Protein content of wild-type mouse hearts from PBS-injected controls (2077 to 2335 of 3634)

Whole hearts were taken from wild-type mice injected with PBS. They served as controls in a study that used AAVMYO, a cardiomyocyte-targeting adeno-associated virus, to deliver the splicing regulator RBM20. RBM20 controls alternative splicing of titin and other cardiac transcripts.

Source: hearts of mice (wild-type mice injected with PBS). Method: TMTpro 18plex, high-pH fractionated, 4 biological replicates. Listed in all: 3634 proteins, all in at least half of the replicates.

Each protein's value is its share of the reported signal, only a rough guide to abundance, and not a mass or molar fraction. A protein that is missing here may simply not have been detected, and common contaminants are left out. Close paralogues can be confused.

  Atrial natriuretic peptide-converting enzyme (Corin) — 34 ppm
  DnaJ homolog subfamily C member 5 (Dnajc5) — 34 ppm
  Importin-9 (Ipo9) — 34 ppm
  Lysocardiolipin acyltransferase 1 (Lclat1) — 34 ppm
  Haloacid dehalogenase-like hydrolase domain-containing protein 2 (Hdhd2) — 34 ppm
  Pericentrin (Pcnt) — 34 ppm
  Cytoplasmic FMR1-interacting protein 1 (Cyfip1) — 34 ppm
  Growth factor receptor-bound protein 2 (Grb2) — 34 ppm
  Large ribosomal subunit protein uL4m (Mrpl4) — 34 ppm
  Surfeit locus protein 1 (Surf1) — 34 ppm
  Carbonyl reductase [NADPH] 2 (Cbr2) — 34 ppm
  ATP synthase mitochondrial F1 complex assembly factor 2 (Atpaf2) — 34 ppm
  Flavin reductase (NADPH) (Blvrb) — 34 ppm
  Bifunctional purine biosynthesis protein ATIC (Atic) — 34 ppm
  Nucleolar and coiled-body phosphoprotein 1 (Nolc1) — 34 ppm
  Actin-related protein 2/3 complex subunit 1B (Arpc1b) — 34 ppm
  NAD(P)H-hydrate epimerase (Naxe) — 34 ppm
  Casein kinase I isoform alpha (Csnk1a1) — 34 ppm
  N-acetylated-alpha-linked acidic dipeptidase 2 (Naalad2) — 34 ppm
  Inactive hydroxysteroid dehydrogenase-like protein 1 (Hsdl1) — 34 ppm
  Hydroxyacylglutathione hydrolase, mitochondrial (Hagh) — 34 ppm
  Protein transport protein Sec16A (Sec16a) — 33 ppm
  Activated RNA polymerase II transcriptional coactivator p15 (Sub1) — 33 ppm
  Prefoldin subunit 2 (Pfdn2) — 33 ppm
  Zinc finger RNA-binding protein (Zfr) — 33 ppm
  Threonine--tRNA ligase 1, cytoplasmic (Tars1) — 33 ppm
  ATP-dependent Clp protease proteolytic subunit, mitochondrial (Clpp) — 33 ppm
  Thymidylate kinase (Dtymk) — 33 ppm
  Heat shock 70 kDa protein 12A (Hspa12a) — 33 ppm
  Transmembrane protein 201 (Tmem201) — 33 ppm
  Heat shock protein 105 kDa (Hsph1) — 33 ppm
  NudC domain-containing protein 3 (Nudcd3) — 33 ppm
  AP2-associated protein kinase 1 (Aak1) — 33 ppm
  Thiosulfate sulfurtransferase (Tst) — 33 ppm
  U2 small nuclear ribonucleoprotein B'' (Snrpb2) — 33 ppm
  Helicase POLQ-like (Helq) — 33 ppm
  Nuclear receptor coactivator 5 (Ncoa5) — 33 ppm
  Programmed cell death protein 10 (Pdcd10) — 33 ppm
  Mitofusin-2 (Mfn2) — 33 ppm
  Vacuolar-sorting protein SNF8 (Snf8) — 33 ppm
  Myeloid leukemia factor 2 (Mlf2) — 33 ppm
  Actin-binding protein WASF2 (Wasf2) — 33 ppm
  DnaJ heat shock protein family (Hsp40) member C13 (Dnajc13) — 33 ppm
  RIKEN cDNA 2310061I04 gene (2310061I04Rik) — 33 ppm
  Very-long-chain (3R)-3-hydroxyacyl-CoA dehydratase 3 (Hacd3) — 33 ppm
  Early endosome antigen 1 (Eea1) — 33 ppm
  Small COPII coat GTPase SAR1A (Sar1a) — 33 ppm
  Protein MEMO1 (Memo1) — 32 ppm
  Protein mago nashi homolog (Magoh) — 32 ppm
  Starch-binding domain-containing protein 1 (Stbd1) — 32 ppm
  Sodium-coupled neutral amino acid symporter 2 (Slc38a2) — 32 ppm
  SH3 domain-binding glutamic acid-rich-like protein 3 (Sh3bgrl3) — 32 ppm
  Zinc finger protein 512 (Znf512) — 32 ppm
  Proteasome subunit beta type-6 (Psmb6) — 32 ppm
  Ubiquinol-cytochrome c reductase complex assembly factor 5 (Uqcc5) — 32 ppm
  RNA-binding protein with multiple splicing (Rbpms) — 32 ppm
  Apolipoprotein M (Apom) — 32 ppm
  ATP-binding cassette sub-family F member 2 (Abcf2) — 32 ppm
  Chromatin target of PRMT1 protein (Chtop) — 32 ppm
  Transmembrane protein 141 (Tmem141) — 32 ppm
  ATP-dependent RNA helicase DDX3Y (Ddx3y) — 32 ppm
  Hyccin (Hycc1) — 32 ppm
  Nuclear autoantigen Sp-100 (Sp100) — 32 ppm
  Conserved oligomeric Golgi complex subunit 5 (Cog5) — 32 ppm
  CYFIP-related Rac1 interactor B (Cyrib) — 32 ppm
  V-type proton ATPase subunit B, brain isoform (Atp6v1b2) — 32 ppm
  Trifunctional purine biosynthetic protein adenosine-3 (Gart) — 32 ppm
  Actin-like protein 6A (Actl6a) — 32 ppm
  Glycylpeptide N-tetradecanoyltransferase 1 (Nmt1) — 32 ppm
  CAAX prenyl protease 1 homolog (Zmpste24) — 32 ppm
  Myristoylated alanine-rich C-kinase substrate (Marcks) — 32 ppm
  Signal transducer and activator of transcription 5B (Stat5b) — 32 ppm
  Ran GTPase-activating protein 1 (Rangap1) — 32 ppm
  Golgi integral membrane protein 4 (Golim4) — 32 ppm
  Large ribosomal subunit protein mL63 (Mrpl57) — 32 ppm
  NHP2-like protein 1 (Snu13) — 32 ppm
  Ectonucleoside triphosphate diphosphohydrolase 2 (Entpd2) — 32 ppm
  cGMP-dependent 3',5'-cyclic phosphodiesterase (Pde2a) — 31 ppm
  Charged multivesicular body protein 2b (Chmp2b) — 31 ppm
  Tripartite motif-containing protein 54 (Trim54) — 31 ppm
  Immunoglobulin heavy constant gamma 2C (Ighg2c) — 31 ppm
  Motile sperm domain-containing protein 1 (Mospd1) — 31 ppm
  Serine/threonine-protein phosphatase CPPED1 (Cpped1) — 31 ppm
  GTP-binding protein 1 (Gtpbp1) — 31 ppm
  HCLS1-associated protein X-1 (Hax1) — 31 ppm
  TBC1 domain family member 9B (Tbc1d9b) — 31 ppm
  Cytochrome P450 20A1 (Cyp20a1) — 31 ppm
  Eukaryotic translation initiation factor 5 (Eif5) — 31 ppm
  Proprotein convertase subtilisin/kexin type 6 (Pcsk6) — 31 ppm
  Translation initiation factor eIF2B subunit delta (Eif2b4) — 31 ppm
  Probable E3 ubiquitin-protein ligase HERC4 (Herc4) — 31 ppm
  Translocation protein SEC62 (Sec62) — 31 ppm
  Coactosin-like protein (Cotl1) — 31 ppm
  Exocyst complex component 7 (Exoc7) — 31 ppm
  Calcineurin subunit B type 1 (Ppp3r1) — 31 ppm
  Protein THEM6 (Them6) — 31 ppm
  RILP-like protein 1 (Rilpl1) — 31 ppm
  TFG protein (Tfg) — 31 ppm
  Dual specificity protein phosphatase 3 (Dusp3) — 31 ppm
  Rab3 GTPase-activating protein catalytic subunit (Rab3gap1) — 31 ppm
  Transcriptional repressor CTCF (Ctcf) — 31 ppm
  Collagen alpha-1(V) chain (Col5a1) — 31 ppm
  Importin subunit alpha-7 (Kpna6) — 31 ppm
  S-adenosylhomocysteine hydrolase-like protein 1 (Ahcyl1) — 31 ppm
  Major prion protein (Prnp) — 31 ppm
  Acylphosphatase-1 (Acyp1) — 31 ppm
  Centromere/kinetochore protein zw10 homolog (Zw10) — 31 ppm
  LYR motif-containing protein 4 (Lyrm4) — 31 ppm
  Ribosyldihydronicotinamide dehydrogenase [quinone] (Nqo2) — 31 ppm
  Store-operated calcium entry-associated regulatory factor (Saraf) — 31 ppm
  Protein DEK (Dek) — 31 ppm
  Casein kinase I isoform delta (Csnk1d) — 31 ppm
  Transmembrane protein 33 (Tmem33) — 31 ppm
  Vesicle transport through interaction with t-SNAREs homolog 1B (Vti1b) — 30 ppm
  Zinc transporter SLC39A7 (Slc39a7) — 30 ppm
  Glutamyl-tRNA(Gln) amidotransferase subunit B, mitochondrial (Gatb) — 30 ppm
  Serine/threonine-protein kinase A-Raf (Araf) — 30 ppm
  Mitochondrial nicotinamide adenine dinucleotide transporter SLC25A51 (Slc25a51) — 30 ppm
  Tetratricopeptide repeat protein 19, mitochondrial (Ttc19) — 30 ppm
  Bridging integrator 2 (Bin2) — 30 ppm
  Peroxisomal membrane protein PEX14 (Pex14) — 30 ppm
  Leucine-rich repeat-containing protein 1 (Lrrc1) — 30 ppm
  Acyl-CoA:lysophosphatidylglycerol acyltransferase 1 (Lpgat1) — 30 ppm
  EF-hand domain-containing protein D2 (Efhd2) — 30 ppm
  Lon protease homolog 2, peroxisomal (Lonp2) — 30 ppm
  Serine/threonine-protein kinase N1 (Pkn1) — 30 ppm
  Chromobox protein homolog 3 (Cbx3) — 30 ppm
  Carbonic anhydrase 4 (Ca4) — 30 ppm
  Actin-related protein 2/3 complex subunit 4 (Arpc4) — 30 ppm
  Serine/arginine-rich splicing factor 6 (Srsf6) — 30 ppm
  Plakophilin-4 (Pkp4) — 30 ppm
  Protein furry homolog (Fry) — 30 ppm
  CDP-diacylglycerol--inositol 3-phosphatidyltransferase (Cdipt) — 30 ppm
  Neuroblastoma-amplified sequence (Nbas) — 30 ppm
  Sorting nexin-27 (Snx27) — 30 ppm
  GTPase-activating protein and VPS9 domain-containing protein 1 (Gapvd1) — 30 ppm
  Myeloid-associated differentiation marker (Myadm) — 30 ppm
  Ribosomal L1 domain-containing protein 1 (Rsl1d1) — 30 ppm
  26S proteasome non-ATPase regulatory subunit 9 (Psmd9) — 30 ppm
  Cleavage and polyadenylation specificity factor subunit 5 (Nudt21) — 30 ppm
  Acylamino-acid-releasing enzyme (Apeh) — 30 ppm
  RIKEN cDNA 0610012G03 gene (0610012G03Rik) — 30 ppm
  Leucine-rich repeat-containing protein 10 (Lrrc10) — 30 ppm
  Caveolin-2 (Cav2) — 30 ppm
  Eukaryotic translation initiation factor 4H (Eif4h) — 30 ppm
  Large ribosomal subunit protein mL55 (Mrpl55) — 30 ppm
  High mobility group protein B2 (Hmgb2) — 29 ppm
  Protein Red (Ik) — 29 ppm
  Nucleolar protein 3 (Nol3) — 29 ppm
  Peroxisomal membrane protein 11B (Pex11b) — 29 ppm
  Microtubule-associated tumor suppressor candidate 2 homolog (Mtus2) — 29 ppm
  Regulator of chromosome condensation (Rcc1) — 29 ppm
  Mitochondrial ubiquitin ligase activator of NFKB 1 (Mul1) — 29 ppm
  Immunoglobulin heavy variable V1-18 (Ighv1-18) — 29 ppm
  SH3 and multiple ankyrin repeat domains protein 3 (Shank3) — 29 ppm
  Golgi reassembly-stacking protein 2 (Gorasp2) — 29 ppm
  DDB1- and CUL4-associated factor 8 (Dcaf8) — 29 ppm
  Protein CEBPZOS (Cebpzos) — 29 ppm
  Programmed cell death protein 5 (Pdcd5) — 29 ppm
  Protein EFR3 homolog A (Efr3a) — 29 ppm
  4-aminobutyrate aminotransferase, mitochondrial (Abat) — 29 ppm
  NADH dehydrogenase [ubiquinone] 1 beta subcomplex subunit 2, mitochondrial (Ndufb2) — 29 ppm
  WD40 repeat-containing protein SMU1 (Smu1) — 29 ppm
  Elongator complex protein 1 (Elp1) — 29 ppm
  Fructose-2,6-bisphosphatase TIGAR (Tigar) — 29 ppm
  V-type proton ATPase subunit H (Atp6v1h) — 29 ppm
  Protein lin-7 homolog C (Lin7c) — 29 ppm
  Small ribosomal subunit protein uS10m (Mrps10) — 29 ppm
  Apolipoprotein C-III (Apoc3) — 29 ppm
  COX assembly mitochondrial protein 2 homolog (Cmc2) — 29 ppm
  Friend virus susceptibility protein 1 (Fv1) — 29 ppm
  Zinc finger and BTB domain-containing protein 20 (Zbtb20) — 29 ppm
  Testis-expressed protein 264 homolog (Tex264) — 29 ppm
  Muscleblind-like protein 1 (Mbnl1) — 29 ppm
  MOB-like protein phocein (Mob4) — 29 ppm
  Ras-related GTP-binding protein B (Rragb) — 29 ppm
  Immunity-related GTPase family M protein 3 (Igtp) — 28 ppm
  U5 small nuclear ribonucleoprotein 40 kDa protein (Snrnp40) — 28 ppm
  Large ribosomal subunit protein bL19m (Mrpl19) — 28 ppm
  BolA-like protein 3 (Bola3) — 28 ppm
  FAD-linked sulfhydryl oxidase ALR (Gfer) — 28 ppm
  Acyl-coenzyme A thioesterase 11 (Acot11) — 28 ppm
  Heterogeneous nuclear ribonucleoprotein L-like (Hnrnpll) — 28 ppm
  Proteasome subunit beta type-3 (Psmb3) — 28 ppm
  Metastasis-associated protein MTA2 (Mta2) — 28 ppm
  Peptidyl-prolyl cis-trans isomerase-like 1 (Ppil1) — 28 ppm
  RNA-binding protein Musashi homolog 2 (Msi2) — 28 ppm
  CD9 antigen (Cd9) — 28 ppm
  Ras-related protein Rab-1B (Rab1b) — 28 ppm
  FAS-associated factor 2 (Faf2) — 28 ppm
  Splicing factor 3A subunit 2 (Sf3a2) — 28 ppm
  Immunoglobulin-binding protein 1 (Igbp1) — 28 ppm
  Kinesin-like protein KIF1B (Kif1b) — 28 ppm
  Neuroplastin (Nptn) — 28 ppm
  Actin-related protein 2/3 complex subunit 5-like protein (Arpc5l) — 28 ppm
  Probable ATP-dependent RNA helicase DDX46 (Ddx46) — 28 ppm
  Prostacyclin synthase (Ptgis) — 28 ppm
  Calcium/calmodulin-dependent protein kinase type II subunit alpha (Camk2a) — 28 ppm
  Calcium uniporter protein, mitochondrial (Mcu) — 28 ppm
  Small ribosomal subunit protein uS11m (Mrps11) — 28 ppm
  Aspartate--tRNA ligase, mitochondrial (Dars2) — 28 ppm
  Stomatin-like protein 2, mitochondrial (Stoml2) — 28 ppm
  Ribose-phosphate pyrophosphokinase 1 (Prps1) — 28 ppm
  Nucleoporin SEH1 (Seh1l) — 28 ppm
  DnaJ homolog subfamily C member 28 (Dnajc28) — 28 ppm
  Phosphatidylglycerophosphatase and protein-tyrosine phosphatase 1 (Ptpmt1) — 28 ppm
  Alpha-1-antitrypsin 1-2 (Serpina1b) — 28 ppm
  COX assembly mitochondrial protein homolog (Cmc1) — 28 ppm
  Serum paraoxonase/arylesterase 1 (Pon1) — 28 ppm
  Thymosin beta-4 (Tmsb4x) — 28 ppm
  Presenilin-associated rhomboid-like protein, mitochondrial (Parl) — 28 ppm
  Large ribosomal subunit protein uL10m (Mrpl10) — 28 ppm
  Rab-interacting lysosomal protein (Rilp) — 28 ppm
  Profilin-2 (Pfn2) — 28 ppm
  Inosine-5'-monophosphate dehydrogenase 2 (Impdh2) — 28 ppm
  Pre-mRNA-splicing factor RBM22 (Rbm22) — 28 ppm
  V-type proton ATPase subunit D (Atp6v1d) — 28 ppm
  Histone deacetylase 2 (Hdac2) — 28 ppm
  Mesencephalic astrocyte-derived neurotrophic factor (Manf) — 28 ppm
  Fructosamine-3-kinase (Fn3k) — 28 ppm
  RAB11-binding protein RELCH (Relch) — 28 ppm
  Protein FAM114A2 (Fam114a2) — 28 ppm
  Peroxisomal acyl-coenzyme A oxidase 3 (Acox3) — 27 ppm
  Endoplasmic reticulum resident protein 29 (Erp29) — 27 ppm
  Ubiquitin carboxyl-terminal hydrolase 28 (Usp28) — 27 ppm
  Transmembrane protein 223 (Tmem223) — 27 ppm
  Protein PET100 homolog, mitochondrial (Pet100) — 27 ppm
  Tyrosine-protein phosphatase non-receptor type 23 (Ptpn23) — 27 ppm
  Retinol dehydrogenase 11 (Rdh11) — 27 ppm
  BRI3-binding protein (Bri3bp) — 27 ppm
  Rho GTPase-activating protein 31 (Arhgap31) — 27 ppm
  Leucine-rich single-pass membrane protein 2 (Lsmem2) — 27 ppm
  Plasma membrane calcium-transporting ATPase 1 (Atp2b1) — 27 ppm
  Protein enabled homolog (Enah) — 27 ppm
  SWI/SNF-related matrix-associated actin-dependent regulator of chromatin subfamily A member 4 (Smarca4) — 27 ppm
  ATP-binding cassette sub-family D member 1 (Abcd1) — 27 ppm
  Endoplasmic reticulum aminopeptidase 1 (Erap1) — 27 ppm
  ATP-dependent 6-phosphofructokinase, platelet type (Pfkp) — 27 ppm
  Methylthioribulose-1-phosphate dehydratase (Apip) — 27 ppm
  Actin-histidine N-methyltransferase (Setd3) — 27 ppm
  GPI-anchor transamidase component PIGT (Pigt) — 27 ppm
  Threonine--tRNA ligase 2, cytoplasmic (Tars3) — 27 ppm
  Asparagine--tRNA ligase, cytoplasmic (Nars1) — 27 ppm
  Glycerol-3-phosphate phosphatase (Pgp) — 27 ppm
  Calcium/calmodulin-dependent protein kinase type 1 (Camk1) — 27 ppm
  DnaJ homolog subfamily B member 5 (Dnajb5) — 27 ppm
  Frataxin, mitochondrial (Fxn) — 26 ppm
  Rho GTPase-activating protein 17 (Arhgap17) — 26 ppm
  Polypeptide N-acetylgalactosaminyltransferase 2 (Galnt2) — 26 ppm
  Small ribosomal subunit protein bS16m (Mrps16) — 26 ppm
  Guanine nucleotide-exchange factor SEC12 (Preb) — 26 ppm
  Trans-2,3-enoyl-CoA reductase-like (Tecrl) — 26 ppm
  Guanine nucleotide-binding protein G(q) subunit alpha (Gnaq) — 26 ppm
  Polyunsaturated fatty acid lipoxygenase ALOX12 (Alox12) — 26 ppm
  MOB kinase activator 2 (Mob2) — 26 ppm
  Keratin, type II cytoskeletal 7 (Krt7) — 26 ppm
  GPI-linked NAD(P)(+)--arginine ADP-ribosyltransferase 1 (Art1) — 26 ppm
  Putative hydrolase DDAH2 (Ddah2) — 26 ppm
  BCL2/adenovirus E1B 19 kDa protein-interacting protein 3 (Bnip3) — 26 ppm